# Bacteroides thetaiotaomicron Putative alpha-glucosidase (BT_3294)

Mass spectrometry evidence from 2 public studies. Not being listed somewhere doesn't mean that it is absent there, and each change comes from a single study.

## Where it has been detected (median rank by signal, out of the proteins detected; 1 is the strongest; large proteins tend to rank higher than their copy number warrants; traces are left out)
cultured cells; rank 970 of 2000 (2 studies, 830 to 1100)

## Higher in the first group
Bacteroides thetaiotaomicron VPI-5482 cultures in minimal medium; mucin vs glucose as sole carbon source: 1.7-fold (n=3)

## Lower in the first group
whole cells of Bacteroides thetaiotaomicron VPI-5482; BT1221 (G6PDH) deletion vs wild type: 2.2-fold (n=6)